# ALR1 – Magnesium transporter ALR1 in Saccharomyces cerevisiae [Q08269]

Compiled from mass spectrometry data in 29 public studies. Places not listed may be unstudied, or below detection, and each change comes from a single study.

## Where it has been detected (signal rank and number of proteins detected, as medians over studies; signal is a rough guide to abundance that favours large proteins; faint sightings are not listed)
cultured cells; #2400 of 3800 (23 studies, middle half 2100 to 2500)

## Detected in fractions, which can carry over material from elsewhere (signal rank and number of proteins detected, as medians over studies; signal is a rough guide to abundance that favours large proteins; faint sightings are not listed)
cultured cells, ER membranes, Rtn1 immunoisolation; #320 of 2300 (1 study)
cultured cells, ER membranes, Elo3 immunoisolation; #460 of 2100 (1 study)
cultured cells, carbonate-washed membranes; #740 of 2900 (1 study)

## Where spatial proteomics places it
plasma membrane; yeast cells

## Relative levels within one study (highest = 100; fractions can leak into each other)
fractions of cultured cells: carbonate-washed membranes 100, ER membranes, Rtn1 immunoisolation 97, crude membranes 47, whole 22
fractions of cultured cells: 1,000 g pellet 100, 3,000 g pellet 98, 6,000 g pellet 87, 12,000 g pellet 84, down to 24,000 g pellet 43

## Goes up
Saccharomyces cerevisiae W303-derived yeast cells; atg13 deletion vs wild type, both under nitrogen starvation: 1.7× (n=3)

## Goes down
insoluble pellet fraction of Saccharomyces cerevisiae cultures; 42 °C for 30 min vs 25 °C: 4.7× (n=3)
chromatin fraction of alpha-factor G1-arrested Saccharomyces cerevisiae cells; Zeocin vs untreated, in wild-type cells: 1.7× (n=3)
Saccharomyces cerevisiae cells; 37 °C for 60 min vs 25 °C, Hsf1-depleted Msn2/4-deleted cells: 1.7× (n=3)
Saccharomyces cerevisiae W303-derived yeast cells; pho81 deletion vs wild type, both under phosphate starvation: 2.2× (n=3)
Saccharomyces cerevisiae W303-derived yeast cells; atg13 pho81 double deletion vs wild type, both under phosphate starvation: 2.3× (n=3)

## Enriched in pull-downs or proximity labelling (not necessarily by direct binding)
anti-GFP pull-downs from Saccharomyces cerevisiae cells expressing GFP or GFP-Sgt1; GFP-Sgt1 pull-down vs GFP alone, at 30 °C: 2.5× (n=4)
anti-GFP pull-downs from Saccharomyces cerevisiae cells expressing GFP or GFP-Sgt1; GFP-Sgt1 pull-down vs GFP alone, after heat shock at 42 °C for 30 min: 2.9× (n=4)

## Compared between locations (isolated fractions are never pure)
Saccharomyces cerevisiae cells expressing Elo3 bait grown in SCD complete medium; Elo3-isolated ER membranes vs whole cell lysate: 6.1× higher (n=3)
Saccharomyces cerevisiae cells expressing Rtn1 bait grown in SCD complete medium; Rtn1-isolated ER membranes vs whole cell lysate: 7.7× higher (n=3)

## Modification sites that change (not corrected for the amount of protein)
S15 phosphorylation (Q08269): Saccharomyces cerevisiae wild-type cells grown in synthetic dextrose complete medium; nitrogen starvation vs exponential growth, wild type: 1.8× lower (n=6)
S176 phosphorylation (Q08269): Saccharomyces cerevisiae wild-type cells grown in synthetic dextrose complete medium; nitrogen starvation vs exponential growth, wild type: 1.9× lower (n=6)
S176 phosphorylation (Q08269): Saccharomyces cerevisiae BY4741 cells; starvation vs exponential growth: quantified only in Exponential (n=2)
S185 phosphorylation (Q08269): Saccharomyces cerevisiae cells grown in synthetic dextrose complete medium; rapamycin for 1 h vs untreated, in npr1 deletion cells: 1.6× lower (n=3)
S185 phosphorylation (Q08269): Saccharomyces cerevisiae BY4741 cells; starvation vs exponential growth: 4.1× lower (n=2)
S19 phosphorylation (Q08269): Saccharomyces cerevisiae cells grown in SD medium; 8 days of starvation vs exponential growth, both untreated: 9.5× lower (n=3)
S19 phosphorylation (Q08269): Saccharomyces cerevisiae cells grown in SD medium; heat shock vs exponential growth, both untreated: quantified only in exponential untreated (n=3)
S19 phosphorylation (Q08269): Saccharomyces cerevisiae BY4741 cells; starvation vs exponential growth: 3× lower (n=2)
S214 phosphorylation (Q08269): Saccharomyces cerevisiae cells grown in synthetic dextrose complete medium; rapamycin for 1 h vs untreated, in npr1 deletion cells: 2.5× lower (n=3)
S214 phosphorylation (Q08269): Saccharomyces cerevisiae wild-type cells grown in synthetic dextrose complete medium; nitrogen starvation vs exponential growth, wild type: 1.9× lower (n=6)
S217 phosphorylation (Q08269): Saccharomyces cerevisiae cells grown in synthetic dextrose complete medium; rapamycin for 1 h vs untreated, in npr1 deletion cells: 1.9× lower (n=3)
S221 phosphorylation (Q08269): Saccharomyces cerevisiae cells grown in synthetic dextrose complete medium; rapamycin for 1 h vs untreated, in npr1 deletion cells: 1.8× higher (n=3)
S233 phosphorylation (Q08269): Saccharomyces cerevisiae BY4741 cells; starvation vs exponential growth: 5.1× lower (n=2)
S236 phosphorylation (Q08269): Saccharomyces cerevisiae BY4741 cells; starvation vs exponential growth: 6.6× lower (n=2)
S255 phosphorylation (Q08269): Saccharomyces cerevisiae cells grown in synthetic dextrose complete medium; rim15 deletion vs wild type, both treated with rapamycin for 1 h: 2.7× lower (n=3)
S255 phosphorylation (Q08269): Saccharomyces cerevisiae wild-type cells grown in synthetic dextrose complete medium; nitrogen starvation vs exponential growth, wild type: 2.5× lower (n=6)
S311 phosphorylation (Q08269): Saccharomyces cerevisiae cells grown in synthetic dextrose complete medium; rapamycin for 1 h vs untreated, in npr1 deletion cells: 1.8× lower (n=3)
S357 phosphorylation (Q08269): Saccharomyces cerevisiae cells grown in SD medium; heat shock vs exponential growth, both untreated: 4.3× lower (n=3)
S357 phosphorylation (Q08269): Saccharomyces cerevisiae BY4741 cells; starvation vs exponential growth: 12× lower (n=2)
S649 phosphorylation (Q08269): Saccharomyces cerevisiae wild-type cells grown in synthetic dextrose complete medium; nitrogen starvation vs exponential growth, wild type: 3.8× lower (n=6)
S670 phosphorylation (Q08269): Saccharomyces cerevisiae cells grown in synthetic dextrose complete medium; rapamycin for 1 h vs untreated, in npr1 deletion cells: 2.1× lower (n=3)
S670 phosphorylation (Q08269): Saccharomyces cerevisiae wild-type cells grown in synthetic dextrose complete medium; nitrogen starvation vs exponential growth, wild type: 1.5× lower (n=6)
S671 phosphorylation (Q08269): Saccharomyces cerevisiae cells grown in synthetic dextrose complete medium; rapamycin for 1 h vs untreated, in npr1 deletion cells: 2× lower (n=3)
S79 phosphorylation (Q08269): Saccharomyces cerevisiae wild-type cells grown in synthetic dextrose complete medium; nitrogen starvation vs exponential growth, wild type: 2× higher (n=6)
S817 phosphorylation (Q08269): Saccharomyces cerevisiae BY4741 cells; starvation vs exponential growth: 2× lower (n=2)
S847 phosphorylation (Q08269): Saccharomyces cerevisiae wild-type cells grown in synthetic dextrose complete medium; nitrogen starvation vs exponential growth, wild type: 1.5× higher (n=6)
S850 phosphorylation (Q08269): Saccharomyces cerevisiae BY4741 cells; starvation vs exponential growth: 4× lower (n=2)
S856 phosphorylation (Q08269): Saccharomyces cerevisiae wild-type cells grown in synthetic dextrose complete medium; nitrogen starvation vs exponential growth, wild type: 1.5× lower (n=6)
T23 and/or S26 and/or T29 phosphorylation (Q08269): Saccharomyces cerevisiae BY4741 cells; starvation vs exponential growth: quantified only in Exponential (n=2)
T673 phosphorylation (Q08269): Saccharomyces cerevisiae wild-type cells grown in synthetic dextrose complete medium; nitrogen starvation vs exponential growth, wild type: 1.9× lower (n=6)